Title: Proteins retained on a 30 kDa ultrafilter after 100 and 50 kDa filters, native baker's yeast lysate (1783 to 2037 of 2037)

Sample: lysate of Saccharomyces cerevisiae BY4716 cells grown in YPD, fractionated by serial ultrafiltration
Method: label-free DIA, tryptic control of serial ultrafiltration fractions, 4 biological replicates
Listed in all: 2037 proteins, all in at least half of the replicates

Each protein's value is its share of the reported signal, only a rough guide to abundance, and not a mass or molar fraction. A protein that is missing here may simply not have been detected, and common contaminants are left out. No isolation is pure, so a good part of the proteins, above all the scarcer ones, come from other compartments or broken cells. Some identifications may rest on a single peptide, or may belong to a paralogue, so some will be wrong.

Putative ATP-dependent RNA helicase ECM32 (ECM32): 15 ppm, usual location: cytoplasm; GTP cyclohydrolase 1 (FOL2): 15 ppm; Sporulation protein RMD8 (RMD8): 15 ppm, usual location: membrane; Probable metalloprotease ARX1 (ARX1): 14 ppm, usual location: cytoplasm and nucleus; Vacuolar protein sorting-associated protein VTA1 (VTA1): 14 ppm, usual location: cytoplasm and endosome membrane; Cell membrane protein YLR413W (YLR413W): 14 ppm, usual location: cell membrane; Myb-like DNA-binding protein BAS1 (BAS1): 14 ppm, usual location: nucleus; M-phase phosphoprotein 6 homolog (MPP6): 14 ppm, usual location: nucleus; N-terminal acetyltransferase A complex subunit NAT1 (NAT1): 14 ppm, usual location: cytoplasm; Protein PEA2 (PEA2): 14 ppm; Uncharacterized mitochondrial outer membrane protein YDR381C-A (YDR381C-A): 14 ppm, usual location: mitochondrion; SWR1-complex protein 4 (SWC4): 14 ppm, usual location: nucleus; Chromatin modification-related protein EAF5 (EAF5): 14 ppm, usual location: nucleus; Uncharacterized hydrolase YOR131C (YOR131C): 14 ppm, usual location: cytoplasm and nucleus; Anthranilate synthase component 1 (TRP2): 14 ppm; Uncharacterized protein YIL161W (YIL161W): 14 ppm; Superkiller protein 3 (SKI3): 14 ppm, usual location: cytoplasm and nucleus; Vacuolar protein sorting-associated protein 17 (VPS17): 14 ppm, usual location: endomembrane system; Chromatin structure-remodeling complex subunit SFH1 (SFH1): 14 ppm, usual location: nucleus; Inactive metallocarboxypeptidase ECM14 (ECM14): 14 ppm, usual location: vacuole and secreted; eIF-2-alpha kinase activator GCN1 (GCN1): 14 ppm, usual location: cytoplasm.
Endosomal/prevacuolar sodium/hydrogen exchanger (NHX1): 13 ppm, usual location: endosome membrane and prevacuolar compartment membrane; Protein EGO2 (EGO2): 13 ppm; Mediator of RNA polymerase II transcription subunit 6 (MED6): 13 ppm, usual location: nucleus; Chromatin structure-remodeling complex protein RSC30 (RSC30): 13 ppm, usual location: nucleus; Endoplasmic reticulum vesicle protein 25 (ERV25): 13 ppm, usual location: endoplasmic reticulum and Golgi; Vacuolar amino acid transporter 4 (AVT4): 13 ppm, usual location: vacuole; Intracellular protein transport protein USO1 (USO1): 13 ppm, usual location: cytoplasm and cytoskeleton; Mitochondrial inner membrane m-AAA protease component YTA12 (YTA12): 13 ppm, usual location: mitochondrion; tRNA (guanine(37)-N(1))-methyltransferase (TRM5): 13 ppm, usual location: mitochondrion and nucleus; S-adenosylmethionine decarboxylase proenzyme (SPE2): 13 ppm; Bromodomain-containing factor 2 (BDF2): 13 ppm, usual location: cytoplasm and nucleus; Heme-responsive zinc finger transcription factor HAP1 (HAP1): 13 ppm, usual location: nucleus; Dihydroxy-acid dehydratase, mitochondrial (ILV3): 13 ppm, usual location: mitochondrion; Protein SOF1 (SOF1): 13 ppm, usual location: nucleus and nucleolus; Protein phosphatase type 2A regulatory subunit RTS3 (RTS3): 13 ppm, usual location: cytoplasm and nucleus; Serine/threonine-protein kinase PKH2 (PKH2): 13 ppm, usual location: nucleus and cytoplasm; Protein SPP41 (SPP41): 13 ppm, usual location: nucleus; Synaptobrevin homolog YKT6 (YKT6): 13 ppm, usual location: cell membrane; Oligomycin resistance ATP-dependent permease YOR1 (YOR1): 13 ppm, usual location: cell membrane; Cell division control protein 42 (CDC42): 13 ppm, usual location: cell membrane; SWI/SNF chromatin-remodeling complex subunit SNF5 (SNF5): 13 ppm, usual location: nucleus.
Large ribosomal subunit protein eL32 (RPL32): 13 ppm, usual location: cytoplasm; Ino eighty subunit 1 (IES1): 13 ppm, usual location: nucleus; Altered inheritance of mitochondria protein 4 (AIM4): 13 ppm, usual location: cytoplasm; Protein GZF3 (GZF3): 13 ppm, usual location: nucleus; Phosphoacetylglucosamine mutase (PCM1): 13 ppm, usual location: cytoplasm and nucleus; Valine/tyrosine/tryptophan amino-acid permease 1 (TAT1): 13 ppm, usual location: membrane; U3 small nucleolar RNA-associated protein 7 (UTP7): 13 ppm, usual location: nucleus and nucleolus; Transcriptional activator/repressor MOT3 (MOT3): 13 ppm, usual location: nucleus; Dolichyl-phosphate-mannose--protein mannosyltransferase 2 (PMT2): 13 ppm, usual location: endoplasmic reticulum; Ribosome biogenesis protein BMS1 (BMS1): 13 ppm, usual location: cytoplasm and nucleus; Serine/threonine-protein kinase BUR1 (SGV1): 13 ppm, usual location: nucleus; Pre-mRNA-splicing factor CEF1 (CEF1): 12 ppm, usual location: cytoplasm and nucleus; Histone H3 (HHT1): 12 ppm, usual location: nucleus and chromosome; AP-1 complex subunit gamma-1 (APL4): 12 ppm, usual location: cytoplasm and Golgi; Putative tyrosine-protein phosphatase OCA1 (OCA1): 12 ppm, usual location: cytoplasm; Probable serine/threonine-protein kinase RTK1 (RTK1): 12 ppm; D-amino-acid N-acetyltransferase HPA3 (HPA3): 12 ppm, usual location: cytoplasm and nucleus; Low affinity vacuolar monovalent cation/H(+) antiporter (VNX1): 12 ppm, usual location: vacuole; RNA polymerase II subunit A C-terminal domain phosphatase (FCP1): 12 ppm, usual location: nucleus; Oxysterol-binding protein homolog 6 (OSH6): 12 ppm, usual location: cytoplasm and cell membrane; Vacuolar aminopeptidase 1 (APE1): 12 ppm, usual location: vacuole.
Transcriptional factor SWI5 (SWI5): 12 ppm, usual location: nucleus and cytoplasm; Bud site selection protein 7 (BUD7): 12 ppm, usual location: Golgi; Protein SAN1 (SAN1): 12 ppm; Mitochondrial peculiar membrane protein 1 (MPM1): 12 ppm, usual location: mitochondrion; WD repeat-containing protein YMR102C (YMR102C): 12 ppm; Glycogen phosphorylase (GPH1): 12 ppm, usual location: cytoplasm and cytosol; Down-regulator of invasive growth 2 (DIG2): 12 ppm, usual location: nucleus; Glutathione S-transferase omega-like 2 (ECM4): 12 ppm, usual location: cytoplasm; Small ribosomal subunit protein uS4A (RPS9A): 12 ppm, usual location: cytoplasm and nucleus; Transcription elongation factor SPT6 (SPT6): 12 ppm, usual location: nucleus and chromosome; Protein FDO1 (FDO1): 12 ppm; Vacuolar protein sorting-associated protein 29 (VPS29): 12 ppm; Autophagy-related protein 21 (ATG21): 12 ppm, usual location: cytoplasm and vacuole; mRNA 3'-end-processing protein RNA14 (RNA14): 12 ppm, usual location: nucleus and cytoplasm; Uncharacterized protein YPL108W (YPL108W): 12 ppm, usual location: cytoplasm; Proliferating cell nuclear antigen (POL30): 12 ppm, usual location: nucleus; Iron-sulfur cluster biogenesis chaperone, mitochondrial (SSQ1): 12 ppm, usual location: mitochondrion; Halotolerance protein 9 (HAL9): 12 ppm, usual location: cytoplasm and nucleus; D-3-phosphoglycerate dehydrogenase 2 (SER33): 12 ppm; Serine/threonine-protein kinase RIM15 (RIM15): 12 ppm, usual location: cytoplasm and nucleus; Chromatin-remodeling complex subunit IES6 (IES6): 12 ppm, usual location: nucleus.
N-terminal acetyltransferase B complex subunit MDM20 (MDM20): 12 ppm, usual location: cytoplasm; T-complex protein 1 subunit epsilon (CCT5): 11 ppm, usual location: cytoplasm; Mitochondrial-processing peptidase subunit beta (MAS1): 11 ppm, usual location: mitochondrion; ATP-dependent RNA helicase DRS1 (DRS1): 11 ppm, seen in 3 of 4, usual location: nucleus and nucleolus; Ribosome maturation protein SDO1 (SDO1): 11 ppm, usual location: cytoplasm and nucleus; Probable pyridoxal 5'-phosphate synthase subunit SNZ3 (SNZ3/SNZ2/SNZ1): 11 ppm; Vacuolar protein sorting/targeting protein VPS10 (PEP1): 11 ppm, usual location: Golgi and prevacuolar compartment membrane; Restriction of telomere capping protein 1 (RTC1): 11 ppm, usual location: vacuole; Signal recognition particle subunit SRP68 (SRP68): 11 ppm, usual location: cytoplasm and nucleus; SCOCO-like protein 1 (SLO1): 11 ppm; Protein SRN2 (SRN2): 11 ppm, usual location: cytoplasm and endosome; RNA-binding suppressor of PAS kinase protein 1 (RBS1): 11 ppm, usual location: cytoplasm; Transposon Ty1-MR1 Gag polyprotein (TY1A-MR1): 11 ppm, usual location: cytoplasm; SIR4-interacting protein SIF2 (SIF2): 11 ppm, usual location: nucleus; Mitochondrial fission 1 protein (FIS1): 11 ppm, usual location: mitochondrion; Autophagy protein 16 (ATG16): 11 ppm, usual location: preautophagosomal structure membrane; Polyphosphatase (PPX1): 11 ppm; Ubiquitin ligase-binding protein BUL2 (BUL2): 11 ppm, usual location: cytoplasm; Uncharacterized protein YDR461C-A (YDR461C-A): 11 ppm; Chromo domain-containing protein 1 (CHD1): 11 ppm, usual location: nucleus; Aminopeptidase 2, mitochondrial (APE2): 11 ppm, usual location: periplasm and cytoplasm.
Protein AIR1 (AIR1): 11 ppm, usual location: cytoplasm and nucleus; Large ribosomal subunit protein uL3 (RPL3): 10 ppm, usual location: cytoplasm; Transketolase 1 (TKL1): 10 ppm; Uncharacterized protein YER152C (YER152C): 10 ppm; Guanine nucleotide-binding protein subunit gamma (STE18): 10 ppm, usual location: membrane; Asparagine synthetase [glutamine-hydrolyzing] 1 (ASN1): 10 ppm; Negative regulator of sporulation MDS3 (MDS3): 10 ppm, usual location: cytoplasm; Zinc-regulated protein 8 (ZRG8): 10 ppm, usual location: cytoplasm and bud; Negative regulator of RAS-cAMP pathway (MKS1): 9.9 ppm, usual location: nucleus; Protein HIT1 (HIT1): 9.9 ppm; Acyl-protein thioesterase 1 (YLR118C): 9.8 ppm, usual location: cytoplasm and nucleus; Casein kinase I homolog 2 (YCK2): 9.8 ppm, usual location: cell membrane; Protein transport protein YIF1 (YIF1): 9.8 ppm, usual location: endoplasmic reticulum and Golgi; 2-isopropylmalate synthase (LEU4): 9.8 ppm, usual location: cytoplasm and mitochondrion; 6-phosphogluconolactonase-like protein 1 (SOL1): 9.8 ppm, usual location: cytoplasm and nucleus; Poly(A) RNA polymerase protein 2 (PAP2): 9.7 ppm, usual location: nucleus; Signal recognition particle subunit SRP14 (SRP14): 9.7 ppm, usual location: cytoplasm and nucleus; Assembly factor CBP4 (CBP4): 9.7 ppm, usual location: mitochondrion; Acetyl-CoA carboxylase (ACC1): 9.6 ppm, usual location: cytoplasm and endoplasmic reticulum; Ribosomal RNA-processing protein 9 (RRP9): 9.6 ppm, usual location: nucleus and nucleolus; Zinc finger protein YPR022C (YPR022C): 9.6 ppm, usual location: cytoplasm and nucleus.
Porphobilinogen deaminase (HEM3): 9.6 ppm; Tubulin-specific chaperone C (CIN2): 9.5 ppm, usual location: cytoplasm and cytoskeleton; Conserved oligomeric Golgi complex subunit 6 (COG6): 9.5 ppm, usual location: Golgi; Pre-mRNA-processing protein PRP40 (PRP40): 9.5 ppm, usual location: nucleus; Nicotinamide mononucleotide adenylyltransferase (POF1): 9.5 ppm, usual location: cytoplasm and nucleus; Uncharacterized protein YLR407W (YLR407W): 9.5 ppm, usual location: cytoplasm and cell cortex; Nucleolar protein 19 (NOP19): 9.5 ppm, usual location: nucleus and nucleolus; GTP-binding protein RHO4 (RHO4): 9.2 ppm, usual location: cell membrane; Histone H2B.2 (HTB2): 9.2 ppm, usual location: nucleus and chromosome; Ribose-phosphate pyrophosphokinase 3 (PRS3): 9.1 ppm, usual location: cytoplasm; Increased recombination centers protein 21 (IRC21): 8.9 ppm; Cysteine proteinase 1, mitochondrial (LAP3): 8.8 ppm, usual location: cytoplasm and mitochondrion; Serine/threonine-protein kinase SCH9 (SCH9): 8.8 ppm; Transcription factor tau 55 kDa subunit (TFC7): 8.7 ppm, usual location: nucleus; Protein transport protein SFT1 (SFT1): 8.7 ppm, usual location: Golgi; Coatomer subunit beta' (SEC27): 8.5 ppm, usual location: cytoplasm and Golgi; Transcriptional regulatory protein SAP30 (SAP30): 8.3 ppm, usual location: nucleus; DNA replication licensing factor MCM6 (MCM6): 8.3 ppm, usual location: nucleus; NADPH--cytochrome P450 reductase (NCP1): 8.2 ppm, usual location: endoplasmic reticulum and mitochondrion; Chromatin modification-related protein EAF1 (EAF1): 8.2 ppm, usual location: nucleus; Aromatic/aminoadipate aminotransferase 1 (ARO8): 8.2 ppm, usual location: cytoplasm.
Ino eighty subunit 3 (IES3): 8.1 ppm, usual location: nucleus; Protein disulfide-isomerase EUG1 (EUG1): 8.1 ppm, usual location: endoplasmic reticulum; Repressible alkaline phosphatase (PHO8): 8 ppm, usual location: vacuole and cytoplasm; DNA replication ATP-dependent helicase/nuclease DNA2 (DNA2): 8 ppm, usual location: nucleus and chromosome; G2/mitotic-specific cyclin-2 (CLB2): 8 ppm; Elongator complex protein 1 (IKI3): 8 ppm, usual location: cytoplasm and nucleus; Transcriptional regulatory protein TOD6 (TOD6): 8 ppm, usual location: cytoplasm and nucleus; Oxidation resistance protein 1 (OXR1): 7.9 ppm, usual location: mitochondrion; Putative acetyltransferase YJL218W (YJL218W): 7.8 ppm; ATP synthase subunit 4, mitochondrial (ATP4): 7.7 ppm, usual location: mitochondrion; Nucleolar protein 9 (NOP9): 7.7 ppm, usual location: nucleus and nucleolus; Mediator of RNA polymerase II transcription subunit 2 (MED2): 7.6 ppm, usual location: nucleus; Protein YIP4 (YIP4): 7.5 ppm, seen in 3 of 4, usual location: Golgi; Serine/threonine-protein kinase BCK1/SLK1/SSP31 (BCK1): 7.5 ppm, usual location: cytoplasm; Clathrin heavy chain (CHC1): 7.4 ppm, usual location: cytoplasmic vesicle membrane and membrane; Serine/threonine-protein kinase YPK1 (YPK1): 7.4 ppm, usual location: cytoplasm and cell membrane; 1,4-alpha-glucan-branching enzyme (GLC3): 7.4 ppm, usual location: cytoplasm; Vacuolar protein sorting-associated protein 74 (VPS74): 7.4 ppm, usual location: Golgi; Chromosome segregation in meiosis protein 3 (CSM3): 7.3 ppm, usual location: nucleus; Heat shock protein 70 homolog LHS1 (LHS1): 7.3 ppm, usual location: endoplasmic reticulum; Protein MUM2 (MUM2): 7.3 ppm, usual location: cytoplasm and nucleus.
Trafficking protein particle complex subunit 33 (TRS33): 7.3 ppm, usual location: Golgi and endoplasmic reticulum; Ubiquitin carboxyl-terminal hydrolase 2 (UBP2): 7.2 ppm; MAP kinase kinase MKK1/SSP32 (MKK1): 7.2 ppm; Mitotic spindle-associated protein SHE1 (SHE1): 7.1 ppm, usual location: cytoplasm and cytoskeleton; CDC48-associated ubiquitin-like/zinc finger protein 1 (CUZ1): 7.1 ppm, usual location: cytoplasm and nucleus; Chromatin-remodeling ATPase INO80 (INO80): 7.1 ppm, usual location: nucleus; Putative Xaa-Pro aminopeptidase FRA1 (FRA1): 7 ppm, usual location: cytoplasm; ATP-dependent permease PDR15 (PDR15): 7 ppm, usual location: membrane; Regulatory protein PHO2 (PHO2): 6.9 ppm, usual location: nucleus; Protein ORM1 (ORM1): 6.7 ppm, usual location: endoplasmic reticulum; Uncharacterized isomerase YHI9 (YHI9): 6.6 ppm; Calcipressin-like protein (RCN1): 6.6 ppm; Vacuolar transporter chaperone complex subunit 2 (VTC2): 6.5 ppm, usual location: vacuole and cytoplasm; Phosphoribosylformylglycinamidine synthase (ADE6): 6.5 ppm, usual location: cytoplasm; Branched-chain-amino-acid aminotransferase, mitochondrial (BAT1): 6.5 ppm, usual location: mitochondrion; Uncharacterized RNA-binding protein YGR250C (YGR250C): 6.4 ppm; Peroxisomal membrane protein PEX13 (PEX13): 6.4 ppm, usual location: peroxisome; Polyamine transporter 1 (TPO1): 6.3 ppm, usual location: cell membrane; Pre-mRNA-splicing ATP-dependent RNA helicase PRP28 (PRP28): 6.3 ppm, usual location: cytoplasm and nucleus; Multifunctional protein URA2 (URA2): 6.2 ppm, usual location: cytoplasm; Mitochondrial distribution and morphology protein 35 (MDM35): 6.2 ppm, usual location: cytoplasm and nucleus.
L-asparaginase 1 (ASP1): 6.2 ppm, usual location: cytoplasm; Beta-glucosidase-like protein NCA3, mitochondrial (NCA3): 6.1 ppm, usual location: mitochondrion; ISWI chromatin-remodeling complex ATPase ISW2 (ISW2): 6.1 ppm, usual location: nucleus; Nucleoporin ASM4 (ASM4): 6 ppm, usual location: nucleus and nuclear pore complex; Protein STE50 (STE50): 6 ppm; Histone acetyltransferase type B subunit 2 (HAT2): 5.9 ppm, usual location: cytoplasm and nucleus; LAS seventeen-binding protein 5 (LSB5): 5.9 ppm, usual location: cytoplasm and cell cortex; Transcriptional repressor OPI1 (OPI1): 5.8 ppm, usual location: endoplasmic reticulum and nucleus; Small ribosomal subunit protein uS10m (RSM10): 5.8 ppm, usual location: mitochondrion; Transcription initiation factor TFIID subunit 13 (TAF13): 5.8 ppm, usual location: nucleus; Lethal(2) giant larvae protein homolog SRO7 (SRO7): 5.8 ppm, usual location: cytoplasm and cell membrane; Regulatory protein SWI4 (SWI4): 5.7 ppm; Protein BOP3 (BOP3): 5.7 ppm, usual location: cytoplasm and nucleus; Protein transport protein SFT2 (SFT2): 5.6 ppm, usual location: Golgi; Cyclin CCL1 (CCL1): 5.4 ppm; Protein SUR7 (SUR7): 5.4 ppm, usual location: cell membrane; Large ribosomal subunit protein mL53 (MRPL44): 5.4 ppm, usual location: mitochondrion; Large ribosomal subunit protein eL33A (RPL33A): 5.4 ppm, usual location: cytoplasm; Uncharacterized protein YNL195C (YNL195C): 5.3 ppm, usual location: mitochondrion; Serine/threonine-protein kinase RIO2 (RIO2): 5.3 ppm, usual location: cytoplasm and nucleus; Damage-regulated import facilitator 1 (DIF1): 5.3 ppm, seen in 3 of 4, usual location: cytoplasm and nucleus.
Uncharacterized protein YGR237C (YGR237C): 5.1 ppm; tRNA (guanine(9)-N1)-methyltransferase (TRM10): 5.1 ppm, usual location: cytoplasm and nucleus; Protein BCH1 (BCH1): 5.1 ppm, usual location: Golgi; tRNA pseudouridine synthase 4 (PUS4): 5.1 ppm, seen in 3 of 4, usual location: nucleus and mitochondrion; Glutathione reductase (GLR1): 5.1 ppm, usual location: cytoplasm and nucleus; 3-isopropylmalate dehydratase (LEU1): 5 ppm; Suppressor of glycerol defect protein 1 (SGD1): 5 ppm, usual location: nucleus and nucleolus; DNA damage-binding protein CMR1 (CMR1): 4.8 ppm, usual location: cytoplasm and nucleus; Pre-mRNA-splicing factor SLT11 (ECM2): 4.7 ppm, usual location: nucleus; Uncharacterized peptidase YFR006W (YFR006W): 4.7 ppm, usual location: membrane; tRNA acetyltransferase TAN1 (TAN1): 4.5 ppm, usual location: cytoplasm and nucleus; 20S-pre-rRNA D-site endonuclease NOB1 (NOB1): 4.5 ppm, usual location: cytoplasm and nucleus; Fatty acid elongase 3 (ELO3): 4.4 ppm, usual location: endoplasmic reticulum; Ribosomal RNA-processing protein 12 (RRP12): 4.4 ppm, usual location: cytoplasm and nucleus; COX assembly mitochondrial protein 2 (CMC2): 4.3 ppm, usual location: mitochondrion; Non-structural maintenance of chromosome element 4 (NSE4): 4.2 ppm, usual location: nucleus; Coiled-coil domain-containing protein YLR146W-A (YLR146W-A): 4.1 ppm; E3 ubiquitin-protein ligase MAG2 (MAG2): 4.1 ppm, usual location: cytoplasm; Methylenetetrahydrofolate reductase 1 (MET12): 4 ppm; Covalently-linked cell wall protein 12 (CCW12): 3.9 ppm, usual location: secreted and cell wall; Adenosylhomocysteinase (SAH1): 3.9 ppm.
Protein LIN1 (LIN1): 3.9 ppm, usual location: nucleus; MYG1 protein YER156C (YER156C): 3.8 ppm; Protein BCK2 (BCK2): 3.8 ppm; Inner nuclear membrane protein HEH2 (HEH2): 3.7 ppm, usual location: nucleus; MICOS complex subunit MIC10 (MIC10): 3.6 ppm, usual location: mitochondrion; Signal recognition particle subunit SRP54 (SRP54): 3.6 ppm, usual location: cytoplasm and endoplasmic reticulum; Protein interacting with Hsp90 1 (PIH1): 3.6 ppm, usual location: cytoplasm and nucleus; Delta(7)-sterol 5(6)-desaturase ERG3 (ERG3): 3.5 ppm, usual location: endoplasmic reticulum; General negative regulator of transcription subunit 1 (CDC39): 3.4 ppm, usual location: cytoplasm and nucleus; Protein DOA1 (DOA1): 3.4 ppm, seen in 3 of 4, usual location: nucleus and cytoplasm; Bifunctional purine biosynthesis protein ADE16 (ADE16): 3.3 ppm, usual location: cytoplasm and cytosol; ADP-ribosylation factor guanine nucleotide-exchange factor SEC7 (SEC7): 3.2 ppm, usual location: cytoplasm and Golgi; Structural maintenance of chromosomes protein 2 (SMC2): 3.2 ppm, usual location: nucleus and cytoplasm; Origin recognition complex subunit 4 (ORC4): 2.9 ppm, usual location: nucleus; Post-transcriptional regulator MKT1 (MKT1): 2.9 ppm, usual location: cytoplasm and cytosol; tRNA (guanine-N(7)-)-methyltransferase (TRM8): 2.8 ppm, seen in 3 of 4, usual location: nucleus; Glucose transport transcription regulator RGT1 (RGT1): 2.6 ppm, usual location: nucleus and cytoplasm; SAGA complex/transcription factor TFIID complex subunit TAF5 (TAF5): 2.4 ppm, usual location: nucleus; Target of rapamycin complex 2 subunit TSC11 (TSC11): 2 ppm, usual location: cell membrane and vacuole; Protein SDS24 (SDS24): 1.8 ppm, usual location: cytoplasm; Proteasome subunit beta type-4 (PRE1): 1.3 ppm, usual location: cytoplasm and nucleus.
Protein ISD11 (ISD11): 1.2 ppm, usual location: mitochondrion; Large ribosomal subunit protein uL10m (MRPL11): 1.2 ppm, usual location: mitochondrion; Uncharacterized mitochondrial membrane protein FMP10 (FMP10): 0.97 ppm, usual location: mitochondrion.